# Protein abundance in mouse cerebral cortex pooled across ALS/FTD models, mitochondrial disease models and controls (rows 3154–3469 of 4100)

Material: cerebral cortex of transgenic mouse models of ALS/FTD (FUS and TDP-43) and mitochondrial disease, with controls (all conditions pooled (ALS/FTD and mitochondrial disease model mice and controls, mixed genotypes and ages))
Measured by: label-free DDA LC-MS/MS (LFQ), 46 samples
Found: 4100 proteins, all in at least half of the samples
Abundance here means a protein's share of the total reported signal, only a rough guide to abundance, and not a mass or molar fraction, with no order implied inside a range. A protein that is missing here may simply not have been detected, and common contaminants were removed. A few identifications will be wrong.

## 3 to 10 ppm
gene name,description
Abcb9,ABC-type oligopeptide transporter ABCB9
Abcf1,ATP-binding cassette sub-family F member 1
Abhd11,sn-1-specific diacylglycerol lipase ABHD11
Acbd3,Golgi resident protein GCP60
Acbd5,Acyl-CoA-binding domain-containing protein 5
Ache,Acetylcholinesterase
Acox3,Peroxisomal acyl-coenzyme A oxidase 3
Acsf3,"Malonate--CoA ligase ACSF3, mitochondrial"
Adpgk,ADP-dependent glucokinase
Agap1,"Arf-GAP with GTPase, ANK repeat and PH domain-containing protein 1"
Agpat5,1-acyl-sn-glycerol-3-phosphate acyltransferase epsilon
Aldh3b1,Aldehyde dehydrogenase family 3 member B1
Amer2,APC membrane recruitment protein 2
Ampd3,AMP deaminase 3
Arfgap2,ADP-ribosylation factor GTPase-activating protein 2
Arhgdib,Rho GDP-dissociation inhibitor 2
Arl6,ADP-ribosylation factor-like protein 6
Armcx3,Armadillo repeat-containing X-linked protein 3
Arxes2/Arxes1,Adipocyte-related X-chromosome expressed sequence 2
Asap2,"Arf-GAP with SH3 domain, ANK repeat and PH domain-containing protein 2"
Asphd2,Aspartate beta-hydroxylase domain-containing protein 2
Astn2,Astrotactin-2
Ate1,Arginyl-tRNA--protein transferase 1
Atg2b,Autophagy-related protein 2 homolog B
Atg5,Autophagy protein 5
Atg9a,Autophagy-related protein 9A
Atl3,Atlastin-3
Atp8a2,Phospholipid-transporting ATPase IB
Bag3,BAG family molecular chaperone regulator 3
Bcap29,B-cell receptor-associated protein 29
Bcl2l1,Bcl-2-like protein 1
Begain,Brain-enriched guanylate kinase-associated protein
Bltp3b,Bridge-like lipid transfer protein family member 3B
Brcc3,Lys-63-specific deubiquitinase BRCC36
Btf3l4,Transcription factor BTF3 homolog 4
C1qa,Complement C1q subcomponent subunit A
C2cd4c,C2 calcium-dependent domain-containing protein 4C
C2cd5,C2 domain-containing protein 5
Cald1,Caldesmon 1
Camsap2,Calmodulin-regulated spectrin-associated protein 2
Cc2d1a,Coiled-coil and C2 domain-containing protein 1A
Ccdc25,Coiled-coil domain-containing protein 25
Cck,Cholecystokinin
Cd63,CD63 antigen
Cdc5l,Cell division cycle 5-like protein
Cdh10,Cadherin-10
Cdh11,Cadherin-11
Cdk16,Cyclin-dependent kinase 16
Cenpf,Centromere protein F
Cfap418,Cilia- and flagella-associated protein 418
Chd4,Chromodomain-helicase-DNA-binding protein 4
Chid1,Chitinase domain-containing protein 1
Chkb,Choline/ethanolamine kinase
Cirbp,Cold-inducible RNA-binding protein
Cldn10,Claudin-10
Cldnd1,Claudin domain-containing protein 1
Clpb,Mitochondrial disaggregase
Clvs2,Clavesin-2
Cnpy3,Protein canopy homolog 3
Cntn4,Contactin-4
Coa6,Cytochrome c oxidase assembly factor 6 homolog
Coa7,Cytochrome c oxidase assembly factor 7
Col1a2,Collagen alpha-2(I) chain
Col4a1,Collagen alpha-1(IV) chain
Commd6,COMM domain-containing protein 6
Coq5,"2-methoxy-6-polyprenyl-1,4-benzoquinol methylase, mitochondrial"
Cox7a2l,"Cytochrome c oxidase subunit 7A2-like, mitochondrial"
Cpeb3/Cpeb2,Cytoplasmic polyadenylation element-binding protein 3
Cpne3,Copine-3
Cpsf7,Cleavage and polyadenylation specificity factor subunit 7
Cpt1c,Palmitoyl thioesterase CPT1C
Crocc2,Ciliary rootlet coiled-coil protein 2
Cryzl1,Quinone oxidoreductase-like protein 1
Cryzl2,Quinone oxidoreductase-like protein 2
Csdc2,Cold shock domain-containing protein C2
Csmd2,CUB and Sushi multiple domains 2
Cstf2,Cleavage stimulation factor subunit 2
Ctps2,CTP synthase 2
Dcakd,Dephospho-CoA kinase domain-containing protein
Dcx,Doublecortin
Dglucy,"D-glutamate cyclase, mitochondrial"
Dguok,"Deoxyguanosine kinase, mitochondrial"
Dhx30,ATP-dependent RNA helicase DHX30
Dnah8,Dynein axonemal heavy chain 8
Dnajc3,DnaJ homolog subfamily C member 3
Dnajc8,DnaJ homolog subfamily C member 8
Dtx3,Probable E3 ubiquitin-protein ligase DTX3
Ecsit,"Evolutionarily conserved signaling intermediate in Toll pathway, mitochondrial"
Edc4,Enhancer of mRNA-decapping protein 4
Eef1e1,Eukaryotic translation elongation factor 1 epsilon-1
Efnb3,Ephrin-B3
Eif2a,Eukaryotic translation initiation factor 2A
Eif2b2,Translation initiation factor eIF2B subunit beta
Eif2b3,Translation initiation factor eIF2B subunit gamma
Eif2b4,Translation initiation factor eIF2B subunit delta
Eif2b5,Translation initiation factor eIF2B subunit epsilon
Emc4,ER membrane protein complex subunit 4
Emc7,Endoplasmic reticulum membrane protein complex subunit 7
Ephb3,Ephrin type-B receptor 3
F8a1,40-kDa huntingtin-associated protein
Faf1,FAS-associated factor 1
Fam171b,Protein FAM171B
Fam210a,Protein FAM210A
Fam234b,Protein FAM234B
Fam81a,Protein FAM81A
Fam98a,Protein FAM98A
Fbll1,RNA 2'-O-methyltransferase FBLL1
Fbxl20,F-box/LRR-repeat protein 20
Fibp,Acidic fibroblast growth factor intracellular-binding protein
Flrt2,Leucine-rich repeat transmembrane protein FLRT2
Frmd8,FERM domain-containing protein 8
Fxr2,RNA-binding protein FXR2
Gatm,"Glycine amidinotransferase, mitochondrial"
Gcat,"2-amino-3-ketobutyrate coenzyme A ligase, mitochondrial"
Gfpt1,Glutamine--fructose-6-phosphate aminotransferase [isomerizing] 1
Gid8,Glucose-induced degradation protein 8 homolog
Gldc,"Glycine dehydrogenase (decarboxylating), mitochondrial"
Gmppa,Mannose-1-phosphate guanylyltransferase regulatory subunit alpha
GOLGA7B,Golgin subfamily A member 7B
Gpcpd1,Glycerophosphocholine phosphodiesterase GPCPD1
Gpsm1,G-protein-signaling modulator 1
Grk6,G protein-coupled receptor kinase 6
Grm7,Metabotropic glutamate receptor 7
H1f10,"H1 histone family, member X"
Hddc2,5'-deoxynucleotidase HDDC2
Heatr5b,HEAT repeat-containing protein 5B
Herc4,Probable E3 ubiquitin-protein ligase HERC4
Hexa,Beta-hexosaminidase subunit alpha
Hid1,Protein HID1
Hikeshi,Protein Hikeshi
Hmga1,High mobility group protein HMG-I/HMG-Y
Hspa12b,Heat shock 70 kDa protein 12B
Hspbp1,Hsp70-binding protein 1
Iba57,"Iron-sulfur cluster assembly factor IBA57, mitochondrial"
Ier3ip1,Immediate early response 3-interacting protein 1
Igf2r,Cation-independent mannose-6-phosphate receptor
Ighg2b,Immunoglobulin heavy constant gamma 2B
Il1rap,Interleukin-1 receptor accessory protein
Il1rapl1,Interleukin-1 receptor accessory protein-like 1
Ilvbl,2-hydroxyacyl-CoA lyase 2
Itgb4,Integrin beta-4
Itih3,Inter-alpha-trypsin inhibitor heavy chain H3
Itsn2,Intersectin-2
Jagn1,Protein jagunal homolog 1
Kcna6,Potassium voltage-gated channel subfamily A member 6
Kcnq2,Potassium voltage-gated channel subfamily KQT member 2
Lamtor5,Ragulator complex protein LAMTOR5
Lhfpl4,LHFPL tetraspan subfamily member 4 protein
Lmbrd2,G-protein coupled receptor-associated protein LMBRD2
Lrrc8d,Volume-regulated anion channel subunit LRRC8D
Lsm6,U6 snRNA-associated Sm-like protein LSm6
Lsm8,U6 snRNA-associated Sm-like protein LSm8
Lss,Lanosterol synthase
Man2c1,Alpha-mannosidase 2C1
Map7,Ensconsin
Mgst1,Microsomal glutathione S-transferase 1
Mlst8,Target of rapamycin complex subunit LST8
Mmab,Corrinoid adenosyltransferase MMAB
Mprip,Myosin phosphatase Rho-interacting protein
Mrpl11,Large ribosomal subunit protein uL11m
Mrpl21,Large ribosomal subunit protein bL21m
Mrpl37,Large ribosomal subunit protein mL37
Mrpl4,Large ribosomal subunit protein uL4m
Mrpl43,Large ribosomal subunit protein mL43
Mrps2,Small ribosomal subunit protein uS2m
Mrps34,Small ribosomal subunit protein mS34
Mrps9,Small ribosomal subunit protein uS9m
Mrtfb,Myocardin-related transcription factor B
Mtres1,Mitochondrial transcription rescue factor 1
Mvd,Diphosphomevalonate decarboxylase
Mybbp1a,Myb-binding protein 1A
Myh2,Myosin-2
Naa10,N-alpha-acetyltransferase 10
Naa25,"N-alpha-acetyltransferase 25, NatB auxiliary subunit"
Naa50,N-alpha-acetyltransferase 50
Nck2,Cytoplasmic protein NCK2
Ncstn,Nicastrin
Niban2,Protein Niban 2
Nid2,Nidogen-2
Nlgn4l,Neuroligin 4-like
Nrbp2,Nuclear receptor-binding protein 2
Nsdhl,"Sterol-4-alpha-carboxylate 3-dehydrogenase, decarboxylating"
Ntrk3,NT-3 growth factor receptor
Nup210,Nuclear pore membrane glycoprotein 210
Nup98,Nuclear pore complex protein Nup98-Nup96
Osgep,tRNA N6-adenosine threonylcarbamoyltransferase
P2ry12,P2Y purinoceptor 12
Pank4,4'-phosphopantetheine phosphatase
Parp1,Poly [ADP-ribose] polymerase
Parva,Alpha-parvin
Pcbd1,Pterin-4-alpha-carbinolamine dehydratase
Pcnp,PEST proteolytic signal-containing nuclear protein
Pde10a,"cAMP and cAMP-inhibited cGMP 3',5'-cyclic phosphodiesterase 10A"
Pde12,"2',5'-phosphodiesterase 12"
Pdlim5,PDZ and LIM domain protein 5
Pex14,Peroxisomal membrane protein PEX14
Phkb,Phosphorylase b kinase regulatory subunit beta
Phospho1,Phosphoethanolamine/phosphocholine phosphatase
Plekhb1,"Pleckstrin homology domain containing, family B (evectins) member 1"
Plgrkt,Plasminogen receptor (KT)
Plppr2,Phospholipid phosphatase-related protein type 2
Poldip2,Polymerase delta-interacting protein 2
Polr2h,"DNA-directed RNA polymerases I, II, and III subunit RPABC3"
Pomgnt2,"Protein O-linked-mannose beta-1,4-N-acetylglucosaminyltransferase 2"
Pon2,Serum paraoxonase/arylesterase 2
Porcn,Protein-serine O-palmitoleoyltransferase porcupine
Ppih,Peptidyl-prolyl cis-trans isomerase H
Ppp2r2d,Serine/threonine-protein phosphatase 2A 55 kDa regulatory subunit B delta isoform
Prelp,Prolargin
Prkab2,5'-AMP-activated protein kinase subunit beta-2
Prpf6,Pre-mRNA-processing factor 6
Prrc2c,Protein PRRC2C
Psme3,Proteasome activator complex subunit 3
Ptbp1,Polypyrimidine tract-binding protein 1
Ptpn1,Tyrosine-protein phosphatase non-receptor type 1
Ptprj,Receptor-type tyrosine-protein phosphatase eta
Ptrhd1,Putative peptidyl-tRNA hydrolase PTRHD1
Purg,Purine-rich element-binding protein gamma
QNG1,Queuosine 5'-phosphate N-glycosylase/hydrolase
Rab33b,Ras-related protein Rab-33B
Rab9a,Ras-related protein Rab-9A
Rab9b,Ras-related protein Rab-9B
Rabif,Guanine nucleotide exchange factor MSS4
Rad23a,UV excision repair protein RAD23 homolog A
Ralgapb,Ral GTPase-activating protein subunit beta
Rap2c,Ras-related protein Rap-2c
Rasal2,RAS protein activator like 2
Rbbp7,Histone-binding protein RBBP7
Rbsn,Rabenosyn-5
Rcan1,Calcipressin-1
Rcc1,Regulator of chromosome condensation
Rell2,RELT-like protein 2
Reps1,RalBP1-associated Eps domain-containing protein 1
Rexo2,"Oligoribonuclease, mitochondrial"
Rgs10,Regulator of G-protein signaling 10
Rhot2,Mitochondrial Rho GTPase 2
Rlbp1,Retinaldehyde-binding protein 1
Rp2,Protein XRP2
Rpa1,Replication protein A 70 kDa DNA-binding subunit
S100a10,Protein S100-A10
Sart3,"Spliceosome associated factor 3, U4/U6 recycling protein"
Scg3,Secretogranin-3
Scrg1,Scrapie-responsive protein 1
Sec63,Translocation protein SEC63 homolog
Selenoo,"Protein adenylyltransferase SelO, mitochondrial"
Selenot,Thioredoxin reductase-like selenoprotein T
Septin10,Septin-10
Serpine2,Glia-derived nexin
Sestd1,SEC14 domain and spectrin repeat-containing protein 1
Shfl,Shiftless antiviral inhibitor of ribosomal frameshifting protein homolog
Shisa9,Protein shisa-9
Shoc2,Leucine-rich repeat protein SHOC-2
Sirt5,"NAD-dependent protein deacylase sirtuin-5, mitochondrial"
Slc14a1,Urea transporter 1
Slc22a17,Solute carrier family 22 member 17
Slc7a1,High affinity cationic amino acid transporter 1
Slmap,Sarcolemmal membrane-associated protein
Smarca4,SWI/SNF-related matrix-associated actin-dependent regulator of chromatin subfamily A member 4
Smarca5,SWI/SNF-related matrix-associated actin-dependent regulator of chromatin subfamily A member 5
Smu1,WD40 repeat-containing protein SMU1
Snrnp40,U5 small nuclear ribonucleoprotein 40 kDa protein
Spast,Spastin
Specc1,Cytospin-B
Spg7,Mitochondrial inner membrane m-AAA protease component paraplegin
Spock2,Testican-2
Sqstm1,Sequestosome-1
Srp68,Signal recognition particle subunit SRP68
Srsf6,Serine/arginine-rich splicing factor 6
Strbp,Spermatid perinuclear RNA-binding protein
Stx8,Syntaxin-8
Sugp2,SURP and G-patch domain-containing protein 2
Supv3l1,"ATP-dependent RNA helicase SUPV3L1, mitochondrial"
Taco1,Translational activator of cytochrome c oxidase 1
Tbc1d15,TBC1 domain family member 15
Tbc1d17,TBC1 domain family member 17
Tbcc,Tubulin-specific chaperone C
Tdrkh,Tudor and KH domain-containing protein
Thsd7a,Thrombospondin type-1 domain-containing protein 7A
Thumpd1,THUMP domain-containing protein 1
Tiam2,Rho guanine nucleotide exchange factor TIAM2
Timm23,Mitochondrial import inner membrane translocase subunit Tim23
Tmem160,Transmembrane protein 160
Tmem50b,Transmembrane protein 50B
Tmem54,Transmembrane protein 54
Tmem63b,Mechanosensitive cation channel TMEM63B
Tmem9b,Transmembrane protein 9B
Tns1,Tensin-1
Tp53bp1,TP53-binding protein 1
Trappc11,Trafficking protein particle complex subunit 11
Trappc12,Trafficking protein particle complex subunit 12
Trappc2l,Trafficking protein particle complex subunit 2-like protein
Triap1,TP53-regulated inhibitor of apoptosis 1
Ttl,Tubulin--tyrosine ligase
Tusc2,Tumor suppressor candidate 2
Tusc3,Dolichyl-diphosphooligosaccharide--protein glycosyltransferase subunit TUSC3
Ube2e2/Ube2e1/Ube2e3,Ubiquitin-conjugating enzyme E2 E2
Ube2f,NEDD8-conjugating enzyme UBE2F
Ube4a,Ubiquitin conjugation factor E4 A
Ubl3,Ubiquitin-like protein 3
Ubr1,E3 ubiquitin-protein ligase UBR1
Usp10,Ubiquitin carboxyl-terminal hydrolase 10
Usp11,Ubiquitin carboxyl-terminal hydrolase 11
Usp4,Ubiquitin carboxyl-terminal hydrolase 4
Usp8,Ubiquitin carboxyl-terminal hydrolase 8
Vamp3,Vesicle-associated membrane protein 3
Vamp4,Vesicle-associated membrane protein 4
Vamp7,Vesicle-associated membrane protein 7
Vps18,Vacuolar protein sorting-associated protein 18 homolog
Vps36,Vacuolar protein-sorting-associated protein 36
Washc2,WASH complex subunit 2
Washc5,WASH complex subunit 5
Wdr82,WD repeat-containing protein 82
Xpo5,Exportin-5
Yars2,"Tyrosine--tRNA ligase, mitochondrial"
Ythdf3,YTH domain-containing family protein 3
Zyg11b,Protein zyg-11 homolog B